## Myxococcus xanthus MXAN_1801, RibD domain protein [Q1DBC6]

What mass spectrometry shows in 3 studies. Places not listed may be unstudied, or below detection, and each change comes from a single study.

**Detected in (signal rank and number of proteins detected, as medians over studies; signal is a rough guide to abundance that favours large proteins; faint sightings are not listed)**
- cultured cells	no. 2100 of 4300 (3 studies, 1700 to 3000)

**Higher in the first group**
- ddiA deletion vs wild type, in exponentially growing suspension cultures of Myxococcus xanthus DK1622 in CTT medium: 1.7x (n=4)
- ddiA deletion vs wild type, both treated with mitomycin C for 5 h, in exponentially growing suspension cultures of Myxococcus xanthus DK1622 in CTT medium: 1.6x (n=4)